Title: At5g10290 (Probable LRR receptor-like serine/threonine-protein kinase At5g10290), Arabidopsis thaliana [C0LGT1]

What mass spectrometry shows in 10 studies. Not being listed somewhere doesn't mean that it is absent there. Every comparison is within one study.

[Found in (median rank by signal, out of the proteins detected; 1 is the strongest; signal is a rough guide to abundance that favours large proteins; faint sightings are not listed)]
seedling  #3600 of 6100 (3 studies, 1900 to 4300)
whole plant  #5000 of 10000 (1 study)
root  #4500 of 7600 (3 studies, 1700 to 5000)
seed  #5300 of 7800 (1 study)

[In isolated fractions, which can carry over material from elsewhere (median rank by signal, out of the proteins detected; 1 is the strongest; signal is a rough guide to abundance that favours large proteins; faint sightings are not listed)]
cultured cells, clathrin-coated vesicles  #710 of 3400 (1 study)
root, plasma membrane  #990 of 4800 (1 study)